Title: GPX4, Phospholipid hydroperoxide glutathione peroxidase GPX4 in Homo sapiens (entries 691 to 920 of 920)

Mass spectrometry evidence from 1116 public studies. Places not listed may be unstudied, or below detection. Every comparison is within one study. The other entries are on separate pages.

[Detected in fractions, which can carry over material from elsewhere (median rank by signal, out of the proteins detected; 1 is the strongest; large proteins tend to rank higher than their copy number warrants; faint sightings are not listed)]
* amniotic fluid, extracellular vesicles	no. 790 of 3400 (1 study)
* brain microvascular endothelial cells, extracellular vesicles	no. 750 of 2900 (1 study)
* engineered vascular tissue, soluble extract	no. 1300 of 8100 (1 study)
* MDS-L cells, nucleus	no. 720 of 2400 (1 study)
* iPSC-derived astrocytes, extracellular vesicles	no. 770 of 2700 (1 study)
* angular gyrus, sarkosyl-insoluble fraction	no. 1400 of 7500 (1 study)
* neuroblastoma xenograft, plasma membrane	no. 1000 of 4300 (1 study)
* nasal epithelial cells, mucus	no. 1000 of 4000 (1 study)
* cerebral cortex, synaptoneurosomes	no. 1300 of 5400 (1 study)
* retina, RIPA buffer extract	no. 1200 of 4600 (1 study)
* IMR-5 cells, plasma membrane	no. 1200 of 4500 (1 study)
* bronchial epithelial cells, mucus	no. 1100 of 4000 (1 study)
* Jurkat cells, extracellular vesicles	no. 1200 of 4600 (1 study)
* retina, lysis buffer extract	no. 1200 of 4400 (1 study)
* cerebral cortex, microvessels	no. 1600 of 6100 (1 study)
* HEK293F cells, nucleus	no. 1500 of 5100 (1 study)

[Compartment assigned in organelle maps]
* cytoplasm	MRC-5 cells, fibroblasts
* cytosol	NCI-H727 cells, HFFF2 cells

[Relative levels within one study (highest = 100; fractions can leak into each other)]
* haematopoietic and lymphoid cancer cell lines 100, thyroid cancer cells 95, bone cancer cell lines 82, prostate cancer cell lines 77, down to pleura cancer cell lines 16
* HCC1569 cells 100, MCF7 cells 75, HCC1187 cells 58, SK-BR-3 cells 53, down to HCC1937 cells 33
* foreskin fibroblasts 100, induced pluripotent stem cells 64, embryoid bodies 55
* induced pluripotent stem cells 100, HT-29 cells 79, RKO cells 16
* U-937 cells 100, MM1 cells 75, ME-1 cells 71, MM6 cells 69, down to NB4 cells 12
* SK-MEL-1 cells 100, SH-4 cells 79, G-361 cells 58, RPMI-7951 cells 45, down to A375 cells 27
* COG-LL-394h cells 100, COG-LL-332h cells 53, Kasumi-10 cells 52, COG-LL-355h cells 46, down to HAL-01 cells 10
* TT cells 100, COR-L24 cells 73, SU.86.86 cells 1
* SK-N-AS cells 100, CAL-33 cells 62, HEK293T cells 50, Jurkat cells 24
* RPE1 cells 100, U2OS cells 66, HCT116 cells 49, HEK293T cells 41
* SNU-387 cells 100, Hep3B cells 73, SNU-182 cells 71, PLC/PRF/5 cells 43, down to HLF cells 13
* NCI-H1975 cells 100, LPS141 cells 69, SK-MEL-2 cells 38, Jurkat cells 37, down to BLM cells 11
* U266 cells extracellular vesicles 100, H929 cells extracellular vesicles 10, MM.1S cells extracellular vesicles 7
* SW1990 cells 100, Panc 10.05 cells 94, HPAC cells 88, PANC-1 cells 56, down to MIA PaCa-2 cells 23
* Jurkat cells 100, LNCaP cells 82, HEK293 cells 67, U2OS cells 65, down to RKO cells 3
* SNU-387 cells 100, Hep3B cells 73, SNU-182 cells 71, PLC/PRF/5 cells 42, down to HLF cells 13
* NCI-H1975 cells culture medium 100, NCI-H23 cells culture medium 42, NCI-H1437 cells culture medium 19
* GIN31 cells 100, GIN28 cells 56, GIN8 cells 38, astrocytes 35
* GIN31 cells membranes 100, GIN28 cells membranes 48, astrocytes membranes 45, GIN8 cells membranes 38
* pancreatic stellate cells 100, PANC-1 and stellate cell co-culture 32, PANC-1 cells 28
* SK-OV-3 cells 100, KURAMOCHI cells 75, OVSAHO cells 68, JHOC-5 cells 49, down to ES-2 cells 32
* NOMO-1 cells 100, MOLM-16 cells 95, K562 cells 23
* BT-549 cells 100, MCF10A cells 47, MDA-MB-231 cells 26

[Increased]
* CR-1-31-B (10 nM, 36 h) vs DMSO [BRAF-inhibitor-resistant human A375R melanoma cells selected with PLX4032]: 1.5-fold (n=4)
* gefitinib (48 h) vs untreated, both with BCL6 siRNA [human A431 epidermoid carcinoma cells]: 1.4-fold (n=3)
* PR8 virus with NS1 F103/M106 infection vs mock [human A549 cells]: 1.6-fold (n=6)
* 24 h after induction vs uninduced, both DMSO vehicle [chromatin fraction of human BLaER1 cells]: 2.1-fold (n=3)
* BT-549 triple-negative breast cancer cells vs non-tumorigenic MCF-10A cells [human BT-549 breast cancer cells vs human MCF-10A breast epithelial cells]: 2.2-fold (n=9)
* 3D culture vs 2D culture [human C3A hepatocellular carcinoma cells]: 4.1-fold (n=3)
* SARS-CoV-2 infection (24 h) vs mock [human Calu-3 cells]: 1.5-fold (n=3)
* cortical organoids (IDMA medium) vs undifferentiated iPSCs [10-week cortical organoids differentiated from human induced pluripotent stem cells vs human induced pluripotent stem cells (UCLiOO017-A-1 line)]: 2.7-fold (n=3)
* cortical organoids (BrainPhys medium) vs undifferentiated iPSCs [10-week cortical organoids differentiated from human induced pluripotent stem cells vs human induced pluripotent stem cells (UCLiOO017-A-1 line)]: 2.5-fold (n=3)
* Torin vs DMSO [cultured human cells (FamC set)]: 1.6-fold (n=4)
* 120 days of differentiation vs undifferentiated stem cells [human neocortex-derived neuroepithelial stem cell cultures]: 1.6-fold (n=2)
* rosiglitazone vs solvent control [adipocytes differentiated in culture from stromal vascular fraction cells of human subcutaneous adipose tissue]: 2.1-fold (n=7)
* AANL-SeNPs vs untreated [human H157 lung cancer cells]: 2.3-fold (n=2)
* TM9SF2 knockdown vs non-targeting shRNA control [human H460 lung cancer cells]: 1.6-fold (n=3)
* gefitinib-resistant HCC827/GR vs parental HCC827 [human HCC827 lung adenocarcinoma cells]: 1.6-fold (n=3)
* CSC-enriched spheroids in serum-free 3D culture vs adherent parental cells in serum-containing medium [human HCT116 colorectal cancer cells]: 13-fold (n=3)
* BI03058451 (1 µM, 24 h) vs DMSO [human HEK293 cells]: 1.3-fold (n=3)
* COX6B1 knockout vs wild type [human HEK293 cells]: 2-fold (n=3)
* SDHA knockout vs control [human HEK293 cells]: 1.9-fold (n=3)
* hypoxia (1% O2, 1 week) vs normoxia (21% O2) [human HEK293 wild-type cells]: 2.1-fold (n=3)
* chronic heat stress 39 °C for 1 day vs 37 °C, wild type [human HEK293T cells]: 2.7-fold (n=3)
* chronic heat stress 39 °C for 1 day vs 37 °C, Hsp90α knockout [human HEK293T cells]: 2.1-fold (n=3)
* chronic heat stress 39 °C for 1 day vs 37 °C, Hsp90β knockout [human HEK293T cells]: 1.6-fold (n=3)
* DMAC1 knockout vs wild type [human HEK293T cells]: 1.7-fold (n=3)
* NDUFA8 knockout vs wild type [human HEK293T cells]: 1.8-fold (n=3)
* NDUFAF1 knockout vs wild type [human HEK293T cells]: 1.6-fold (n=3)
* NDUFAF4 knockout vs wild type [human HEK293T cells]: 1.9-fold (n=3); this study has 3 more such comparisons
* MG132 vs DMSO in complete medium [human HEK293T cells]: 2.1-fold (n=4)
* MG132 vs DMSO in cysteine-free medium [human HEK293T cells]: 2.6-fold (n=4)
* PNPLA3-I148M vs wild-type PNPLA3 [human Hep3B hepatoma cells with endogenous PNPLA3 (HiBiT-tagged)]: 1.3-fold (n=8)
* PNPLA3-I148M vs wild-type PNPLA3, both treated with oleic acid for 16 h [human Hep3B hepatoma cells with endogenous PNPLA3 (HiBiT-tagged)]: 1.5-fold (n=8)
* day 12 of HC3X differentiation vs day 0 undifferentiated [human induced pluripotent stem cells undergoing hepatogenic differentiation]: 2.3-fold (n=4)
* day 20 of HC3X differentiation vs day 0 undifferentiated [human induced pluripotent stem cells undergoing hepatogenic differentiation]: 2.3-fold (n=4)
* serum-free substitute vs fetal bovine serum at seeding, 1 week culture [3D spheroids of primary human hepatocytes]: 1.7-fold (n=4)
* venetoclax-azacitidine resistant subline vs parental [human HL-60 acute myeloid leukemia cells]: 1.7-fold (n=4)
* Zika virus infection vs mock, in empty-vector control cells [human Huh7.5 hepatoma cells transduced with lentivirus]: 2.7-fold (n=4)
* dengue virus 2 infection vs mock, in empty-vector control cells [human Huh7.5 hepatoma cells transduced with lentivirus]: 2.3-fold (n=5)
* replicative senescent vs proliferative [NP-40-insoluble fraction of human IMR90 lung fibroblasts]: 2.1-fold (n=4)
* replicative senescent vs proliferative, both ATP-supplemented [NP-40-insoluble fraction of human IMR90 lung fibroblasts]: 2-fold (n=4)
* Inflachromene (5 days) vs untreated [proliferative early-passage human IMR90 lung fibroblasts]: 1.7-fold (n=3)
* induced hepatocytes vs iPSCs, both control [induced hepatocytes differentiated from human iPSCs in culture vs human induced pluripotent stem cells]: 3.3-fold (n=5)
* day 7 of neuronal induction vs undifferentiated iPSCs [human iPSC-derived cells carrying doxycycline-inducible NGN2, cultured feeder-free]: 1.8-fold (n=3)
* day 14 of neuronal induction vs undifferentiated iPSCs [human iPSC-derived cells carrying doxycycline-inducible NGN2, cultured feeder-free]: 2-fold (n=3)
* day 60 vs day 5 of maturation, wild type [human iPSC-derived cardiomyocytes]: 27-fold (n=3)
* day 14 of neuronal differentiation vs undifferentiated iPSCs [human KOLF2.1J iPSCs differentiated into neurons in culture]: 1.6-fold (n=5)
* day 28 of neuronal differentiation vs undifferentiated iPSCs [human KOLF2.1J iPSCs differentiated into neurons in culture]: 1.8-fold (n=5)
* day 17 of differentiation vs day 0 iPSCs [human Ff-I01 iPSCs differentiated into hepatocyte-like cells in 2D culture]: 1.4-fold (n=2)
* day 21 of differentiation vs day 0 iPSCs [human Ff-I01 iPSCs differentiated into hepatocyte-like cells in 2D culture]: 1.5-fold (n=3)
* basal-out suspension culture vs Matrigel culture, both in differentiation medium for 6 days [human jejunal enteroids derived from adult stem cells]: 1.9-fold (n=4)
* apical-out suspension culture vs Matrigel culture, both in differentiation medium for 6 days [human jejunal enteroids derived from adult stem cells]: 2.4-fold (n=4)
* differentiation day 1 (24 h) vs proliferating myoblasts (day -1) [immortalized human KM155C25 skeletal muscle satellite cells]: 1.4-fold (n=3)
* day 15 of differentiation vs day 0, wild type [human LUHMES cells differentiated towards neurons in culture]: 3-fold (n=3)
* lung adenocarcinoma vs matched adjacent normal lung [surgically resected lung tissue from lung adenocarcinoma patients]: 2.4-fold (n=22)
* M1 macrophages vs monocytes [monocyte-derived myeloid cells from healthy human blood donors vs monocytes from healthy human blood donors]: 2.5-fold (n=3)
* M2 macrophages vs monocytes [monocyte-derived myeloid cells from healthy human blood donors vs monocytes from healthy human blood donors]: 3.2-fold (n=3)
* co-culture with neural progenitor cells vs spheroids alone [human MCF-7 breast cancer cells FACS-sorted from 3D spheroids]: 2-fold (n=4)
* STARD7 shRNA knockdown vs control shRNA [human MCF7 breast cancer cells]: 1.8-fold (n=3)
* palbociclib (7 days) vs DMSO, serum-free medium for the last 24 h [human MDA-MB-231 breast cancer cells]: 1.6-fold (n=3)
* ALKAL2 with lorlatinib vs ALKAL2 alone, 24 h [human NB1 neuroblastoma cells]: 1.4-fold (n=2)
* day 21 neural stem cells vs day 0 iPSCs [3D neural stem cell spheroids derived from human SBAD2 iPSCs by neural induction vs human SBAD2 induced pluripotent stem cells]: 1.5-fold (n=5)
* STAU1 knockdown vs control [human RD embryonal rhabdomyosarcoma cells]: 1.9-fold (n=3)
* palbociclib 6 days vs 2 days [human RPE1 cells arrested in G1 with palbociclib]: 1.6-fold (n=3)
* FT671 vs DMSO, undifferentiated [human SH-SY5Y neuroblastoma cells]: 1.9-fold (n=3)
* periprosthetic joint infection vs non-infectious arthroplasty failure [sonicate fluid from arthroplasty components removed at revision surgery from people]: 1.8-fold (n=24)
* DON vs untreated [human U1 promonocytic cells latently infected with HIV-1]: 1.4-fold (n=3)
* U266 EVs vs MM.1s EVs [extracellular vesicles from human U266 multiple myeloma cells vs extracellular vesicles from human MM.1s multiple myeloma cells]: 15-fold (n=3)
* H2O2 (5 min) vs untreated [chromatin fraction of human U2OS cells]: 3.1-fold (n=4)
* H2O2 (20 min) vs untreated [chromatin fraction of human U2OS cells]: 2.6-fold (n=4)
* DON vs untreated [human U937 promonocytic cells]: 1.8-fold (n=3)
* DON plus prostratin vs untreated [human U937 promonocytic cells]: 1.8-fold (n=3)
* CKD stage 5 vs healthy controls [urine of adult people]: 5-fold (n=6)
* reconditioning with whole blood vs decellularized [tissue-engineered human veins]: 3.3-fold (n=15)
* TA shRNA knockdown vs wild type (10 days) [human WaGa Merkel cell carcinoma cells]: 1.9-fold (n=3)

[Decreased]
* long-term zinc treatment vs untreated [human 22Rv1 prostate cancer cells]: 3.4-fold (n=3)
* 22Rv1 prostate cancer cells vs benign RWPE-1 cells, both in MEM [human 22Rv1 prostate cancer cells vs human RWPE-1 benign prostate epithelial cells]: 1.5-fold (n=3)
* dBET6-resistant vs parental [human A1847 ovarian cancer cells]: 1.6-fold (n=4)
* EBV infection (2 days) vs uninfected [primary B cells isolated from human peripheral blood and cultured]: 1.8-fold (n=3)
* EBV infection (4 days) vs uninfected [primary B cells isolated from human peripheral blood and cultured]: 2.6-fold (n=3)
* EBV infection (7 days) vs uninfected [primary B cells isolated from human peripheral blood and cultured]: 2.9-fold (n=3)
* EBV infection (14 days) vs uninfected [primary B cells isolated from human peripheral blood and cultured]: 2.8-fold (n=3)
* EBV infection (28 days) vs uninfected [primary B cells isolated from human peripheral blood and cultured]: 2.6-fold (n=3)
* COVID-19 patients vs healthy controls [high-abundance-protein-depleted serum from adult humans]: 1.4-fold (n=7)
* 20 µM E2 vs untreated [human BT474 breast cancer cells]: 1.7-fold (n=4)
* development group (neonates and infants) vs children and adults [brain microvessels isolated from post-mortem human cortex]: 3-fold (n=10)
* 96 h after BCR stimulation vs before stimulation [primary chronic lymphocytic leukemia B cells from peripheral blood of patients, cultured ex vivo]: 1.6-fold (n=6)
* PCM554 vs control [human colon cancer epithelial cells in culture]: 1.7-fold (n=3)
* covalent PIN1 inhibitor CL41 vs DMSO [cultured human cells]: 2.1-fold (n=2)
* covalent PIN1 inhibitor CL71 vs DMSO [cultured human cells]: 2.3-fold (n=2)
* covalent PIN1 inhibitor CL74 vs DMSO [cultured human cells]: 1.6-fold (n=2)
* toxic epidermal necrolysis vs healthy skin [pan-cytokeratin-positive keratinocytes laser-microdissected from FFPE skin biopsies of people]: 1.8-fold (n=5)
* invasive carcinoma vs FOXJ1-negative epithelium [laser-microdissected epithelial cells from human fallopian tube lesions and high-grade serous carcinoma]: 2-fold (n=6)
* CDDO-Me vs untreated [parental human NCI-H1299 lung adenocarcinoma cells]: 2-fold (n=3)
* CDDO-Me vs untreated, in uninduced ZNF746 line [human NCI-H1299 lung adenocarcinoma cells with doxycycline-inducible ZNF746]: 2-fold (n=3)
* CDDO-Me vs no CDDO-Me, with doxycycline-induced ZNF746 [human NCI-H1299 lung adenocarcinoma cells with doxycycline-inducible ZNF746]: 1.8-fold (n=3)
* chloroquine vs untreated [human Hap1 cells]: 1.5-fold (n=2)
* BRG1 knockout after 8 months vs early time point [human HCT116 colorectal cancer cells]: 1.7-fold (n=2)
* E326K GCase overexpression vs empty vector [human Flp-In T-REx HEK293 cells inducibly expressing V5-FLAG-tagged GCase or empty vector]: 1.9-fold (n=2)
* L444P GCase overexpression vs empty vector [human Flp-In T-REx HEK293 cells inducibly expressing V5-FLAG-tagged GCase or empty vector]: 1.9-fold (n=2)
* HNF4A DNA-binding domain deletion vs wild type, at day 9 [hepatic progenitor cells (day 9 of differentiation) derived from human embryonic stem cells]: 1.7-fold (n=4)
* HNF4A DNA-binding domain deletion vs wild type, at day 16 [immature hepatocytes (day 16 of differentiation) derived from human embryonic stem cells]: 3.2-fold (n=4)
* HCMV infection (48 h) vs mock, in wild-type cells [human HFF-1 foreskin fibroblasts]: 2.5-fold (n=4)
* HCMV infection (72 h) vs mock, in wild-type cells [human HFF-1 foreskin fibroblasts]: 2.7-fold (n=4)
* HCMV infection (72 h) vs mock, in ZAP knockout cells [human HFF-1 foreskin fibroblasts]: 1.6-fold (n=4)
* RSL3 vs vehicle (DMSO) [human HT-1080 fibrosarcoma cells]: 1.9-fold (n=3)
* serum starvation (0.01% FBS, 1 day) vs complete medium [proliferative early-passage human IMR90 lung fibroblasts]: 2.4-fold (n=3)
* day 2 vs day 0 of neuronal differentiation [H9 human embryonic stem cells differentiating into induced neurons by NGN2 induction]: 1.4-fold (n=2)
* day 4 vs day 0 of neuronal differentiation [H9 human embryonic stem cells differentiating into induced neurons by NGN2 induction]: 1.4-fold (n=2)
* passage 0 vs day 17 of differentiation [human induced pluripotent stem cells differentiated into keratinocytes in culture]: 1.5-fold (n=5)
* day 9 of differentiation vs day 0 iPSCs [human Ff-I01 iPSCs differentiated into hepatocyte-like cells in 2D culture]: 1.4-fold (n=3)
* chronic BRAF-inhibitor resistant vs parental, both DMSO-treated [human K029A melanoma cells]: 2.4-fold (n=3)
* differentiation day 4 (96 h) vs proliferating myoblasts (day -1) [immortalized human KM155C25 skeletal muscle satellite cells]: 1.5-fold (n=3)
* hepatocellular carcinoma tumor vs adjacent non-tumor tissue [liver tissue from patients with hepatocellular carcinoma]: 2.5-fold (n=124)
* hepatocellular carcinoma vs intrahepatic cholangiocarcinoma on normal liver [fresh-frozen tumour tissue from patients with liver or bile duct cancers]: 2.4-fold (n=6)
* hepatocellular carcinoma tumor vs matched adjacent non-tumor tissue [liver tissue of hepatocellular carcinoma patients]: 2.2-fold (n=8)
* hepatocellular carcinoma tumor vs adjacent non-tumorous liver [immune cell-depleted cell pellets (tumor, hepatocyte and stromal cells) from liver tissue of patients with hepatocellular carcinoma]: 2.3-fold (n=29)
* LNCaP prostate cancer cells vs benign RWPE-1 cells, both in MEM [human LNCaP prostate cancer cells vs human RWPE-1 benign prostate epithelial cells]: 2.3-fold (n=3)
* stimulation (anti-CD3/CD28, IL-12, IL-18, 18 h) vs IL-2 only [IL-2 expanded human MAIT cells isolated from blood and cultured]: 1.5-fold (n=4)
* long-term estrogen-deprived (LTED) vs parental, both serum-starved and unstimulated [human MCF7 breast cancer cells]: 4.4-fold (n=3)
* tamoxifen-resistant (TAMR) vs parental, both serum-starved and unstimulated [human MCF7 breast cancer cells]: 2.2-fold (n=3)
* long-term estrogen-deprived (LTED) cells in their own estrogen-free medium vs parental cells in normal medium [human MCF7 breast cancer cells]: 2.9-fold (n=3)
* tamoxifen-resistant (TAMR) cells with 4-hydroxytamoxifen vs parental cells in normal medium [human MCF7 breast cancer cells]: 2.5-fold (n=3)
* long-term estrogen deprivation vs parental regular medium [human MCF7 breast cancer cells]: 3.2-fold (n=3)
* MDA-MB-231 triple-negative breast cancer cells vs non-tumorigenic MCF-10A cells [human MDA-MB-231 breast cancer cells vs human MCF-10A breast epithelial cells]: 1.6-fold (n=9)
* wild-type FLI1 overexpression vs empty vector [human MEG-01 megakaryoblastic cells]: 3.1-fold (n=4)
* WEHI-092 (10 µM, 24 h) vs DMSO [human MiaPaCa-2 pancreatic cancer cells]: 1.5-fold (n=5)
* interferon gamma (M1 polarisation) vs M-CSF-only control [surface proteins of human monocyte-derived macrophages differentiated in culture from CD14+ blood monocytes]: 1.9-fold (n=2)
* CAF-induced MDSC vs immature dendritic cells [monocyte-derived myeloid cells from healthy human blood donors]: 2.2-fold (n=3)
* IGF1 supplementation vs none, day 3 of differentiation [primary human myotubes differentiated in culture from skeletal muscle myoblasts in serum-free medium]: 1.6-fold (n=4)
* IGF1 supplementation vs none, day 5 of differentiation [primary human myotubes differentiated in culture from skeletal muscle myoblasts in serum-free medium]: 1.7-fold (n=4)
* IGF1 supplementation vs none, day 7 of differentiation [primary human myotubes differentiated in culture from skeletal muscle myoblasts in serum-free medium]: 1.6-fold (n=4)
* IGF1 supplementation vs none, day 8 of differentiation [primary human myotubes differentiated in culture from skeletal muscle myoblasts in serum-free medium]: 1.6-fold (n=4); this study has 3 more such comparisons
* PC3 prostate cancer cells vs benign RWPE-1 cells, both in MEM [human PC3 prostate cancer cells vs human RWPE-1 benign prostate epithelial cells]: 3.9-fold (n=3)
* 12 h after enzymatic dissociation vs undissociated monolayer [human induced pluripotent stem cell-derived retinal pigment epithelium monolayers]: 1.3-fold (n=3)
* 48 h after enzymatic dissociation vs undissociated monolayer [human induced pluripotent stem cell-derived retinal pigment epithelium monolayers]: 1.8-fold (n=3)
* enlarged cells vs contact-inhibited cells, both in palbociclib for 6 days [human RPE1 cells arrested in G1 with palbociclib]: 1.6-fold (n=3)
* retinoic acid in 3% FBS for 6 days vs undifferentiated [human SH-SY5Y neuroblastoma cells]: 3.1-fold (n=3)
* retinoic acid then retinoic acid plus TPA in 3% FBS for 6 days vs undifferentiated [human SH-SY5Y neuroblastoma cells]: 5.5-fold (n=3)
* 3% FBS vs 10% FBS, both with retinoic acid for 6 days [human SH-SY5Y neuroblastoma cells]: 2.7-fold (n=3)
* differentiation for 10 days vs undifferentiated, wild type [human SH-SY5Y neuroblastoma cells]: 3.7-fold (n=3)
* MPP8 knockout vs non-targeting control [human SK-N-BE2 neuroblastoma cells expressing Cas9]: quantified only in NTC control (n=3)
* 500 nM decitabine vs untreated [human SKOV3-IP1 ovarian cancer cells]: 2.8-fold (n=3)
* hypospermatogenesis vs obstructive azoospermia with normal spermatogenesis [formalin-fixed paraffin-embedded testis biopsies from men with azoospermia]: 2-fold (n=9)
* Sertoli cell only syndrome vs obstructive azoospermia with normal spermatogenesis [formalin-fixed paraffin-embedded testis biopsies from men with azoospermia]: 4.2-fold (n=9)
* Sertoli cell only syndrome vs hypospermatogenesis [formalin-fixed paraffin-embedded testis biopsies from men with azoospermia]: 1.7-fold (n=9)
* stage T2-T3 grade 3 vs stage Ta grade 1 tumours [urothelial bladder cancer tissue from patients]: 2.2-fold (n=6)

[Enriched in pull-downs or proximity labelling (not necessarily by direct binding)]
* FLAG-AK2 pull-down vs empty vector pull-down, both SDA crosslinked in cells [anti-FLAG pull-downs from human 293 cells transfected with FLAG-AK2 vs anti-FLAG pull-downs from human 293 cells transfected with empty vector]: 2.7-fold (n=3)
* FLAG-SPSB1 pull-down vs empty vector pull-down [anti-FLAG pull-downs from human 293FT cells]: 5.2-fold (n=4)
* p62 pull-down vs IgG control, untreated cells [anti-p62 immunoprecipitates from human A549 cells vs IgG control immunoprecipitates from human A549 cells]: quantified only in p62 IP untreated (n=4)
* ppsHA pull-down vs biotin alone [pull-downs with NeutrAvidin beads from lysates of human bone marrow stromal cells]: quantified only in ppsHA (n=5)
* IQGAP3 promoter region 1 DNA pull-down vs control pull-down [biotinylated DNA pull-downs from nuclear extracts of human glioblastoma stem cells]: 5.4-fold (n=2)
* IQGAP3 promoter region 2 DNA pull-down vs control pull-down [biotinylated DNA pull-downs from nuclear extracts of human glioblastoma stem cells]: 5.9-fold (n=2)
* RPN11-biotin pull-down vs untagged wild-type control, not crosslinked [streptavidin pull-downs from human HCT116 cells]: quantified only in RPN11 bait (n=2)
* SH-SZT2 pull-down (starved) vs SH-GFP pull-down [anti-Strep pull-downs from human HEK293 Flp-In T-REx cells inducibly expressing SH-tagged bait]: quantified only in SZT2 starved (n=6)
* alkyne probe ABP865 pull-down vs DMSO [streptavidin pull-downs of probe-labelled HEK293 cell lysate]: quantified only in Probe ABP865 (n=3)
* FLAG-TOM20 pull-down vs control pull-down [anti-FLAG pull-downs of mitochondria from human HEK293 Flp-In T-REx cells]: 2.1-fold (n=4)
* eGFP-FAN1 pull-down vs parental cells without GFP-FAN1 [GFP-Trap pull-downs from nuclear-enriched extracts of human HEK293 Flp-In T-REx cells]: 11-fold (n=4)
* anti-CCT3 IP vs mock IgG IP, nuclear fraction [pull-downs from the nuclear fraction of DSP-crosslinked human HEK293-F cells]: quantified only in nucleus CCT3 (n=4)
* anti-TOMM20 antibody vs control IgG [antibody-guided proximity-labeling pull-downs from human HEK293T cells]: 4.9-fold (n=3)
* FLAG-USP19 pull-down vs FLAG-MXRA8 pull-down [anti-FLAG pull-downs from human HEK293T cells]: quantified only in USP19 bait (n=4)
* AKAP2 pull-down vs empty vector pull-down [Strep-Tactin pull-downs from human HEK293T cells]: 2.8-fold (n=3)
* TOMM22-FLAG pull-down vs empty vector pull-down, both after tBu-PhoX crosslinking [anti-FLAG pull-downs from mitochondria of human HEK293T cells]: quantified only in TOMM22-FLAG crosslinked (n=5)
* NUDT5-3xFlag pull-down vs untagged control pull-down [anti-FLAG pull-downs from human HEK293T cells]: 2.6-fold (n=3, technical repeats)
* NUDT5 Y74F-3xFlag pull-down vs untagged control pull-down [anti-FLAG pull-downs from human HEK293T cells]: 2.6-fold (n=3, technical repeats)
* IRF9-TurboID vs TurboID-GFP, both with IFN-α2 for 20 min [streptavidin pull-downs of biotinylated proteins from human MRC-5/hTERT lung fibroblasts expressing TurboID fusions]: quantified only in IRF9 20 min (n=3)
* 3D spheres enriched for cancer stem cells vs adherent 2D culture [primary high-grade serous ovarian cancer cells derived from patient ascites and cultured ex vivo]: 2.1-fold (n=10)
* TurboID-CSN5 with biotin vs without biotin [streptavidin pull-downs from human RPMI8226 cells expressing TurboID-CSN5]: quantified only in biotin (n=3)

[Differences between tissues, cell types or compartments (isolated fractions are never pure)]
* density fraction 7 (mitochondria-enriched EVs) vs fraction 4 (endo-lysosomal-enriched EVs) [extracellular vesicles isolated by density gradient from postmortem brain tissue of individuals with Alzheimer's disease]: 1.8-fold higher (n=8)
* immune-enriched vs tumor-enriched cellular neighborhood [archival FFPE triple-negative breast cancer tissue, laser-microdissected cellular neighborhoods]: 1.7-fold higher (n=4)
* nucleus vs cytosol, resting cells [Homo sapiens CD4+ T cells]: 2.2-fold lower (n=3)
* isolated cerebral vessels vs bulk cortical tissue [cortical brain tissue of healthy adult humans]: 3.8-fold lower (n=4)
* cultured fibroblasts vs cultured keratinocytes [Homo sapiens]: 3.8-fold higher (n=5)
* FOXJ1-positive vs FOXJ1-negative epithelium [laser-microdissected epithelial cells from human fallopian tube lesions and high-grade serous carcinoma]: 1.6-fold higher (n=25)
* fibroblastic foci vs IPF alveoli [laser-capture microdissected formalin-fixed lung tissue from humans]: 2-fold higher (n=12)
* fibroblasts vs iPSCs [Homo sapiens]: 1.6-fold higher (n=3)
* foreskin fibroblasts vs H9 embryonic stem cells [Homo sapiens]: 1.4-fold higher (n=3)
* nuclear vs cytoplasmic fraction, mock-infected [Homo sapiens foreskin fibroblasts]: 2.2-fold lower (n=3)
* immortalized HCMEC/D3 cells vs primary HBMVEC [Homo sapiens]: 2-fold lower (n=3)
* nuclear fraction vs cytoplasmic fraction [Homo sapiens HEK293F cells]: 1.6-fold lower (n=4)
* hiPS cells vs HEK293 cells, both carrying inducible KRAB-dCas9 [Homo sapiens]: 6.3-fold higher (n=3)
* KURAMOCHI vs NIHOVCAR3 cells [Homo sapiens]: 1.9-fold higher (n=6)
* KURAMOCHI vs CAOV3 cells [Homo sapiens]: 1.8-fold higher (n=6)
* nucleus vs whole cell input [human neural stem cells]: 1.7-fold lower (n=4)
* nucleus vs cytosol [human neural stem cells]: 1.8-fold lower (n=4)
* hSYN1::dTomato+ neurons vs SOX2::EGFP+ progenitors at day 60 [Homo sapiens]: 1.4-fold lower (n=3)
* hSYN1::dTomato+ neurons vs SOX2::EGFP+ progenitors at day 90 [Homo sapiens]: 1.4-fold lower (n=3)
* RKO cells vs iPSCs [Homo sapiens]: 5.7-fold lower (n=3)
* subacromial bursa vs supraspinatus tendon [Homo sapiens]: 1.7-fold higher (n=7)
* whole adipose tissue vs stromal vascular fraction [Homo sapiens]: 2.2-fold higher (n=7)
* purified myelin vs white matter homogenate [Homo sapiens white matter]: 1.7-fold higher (n=2)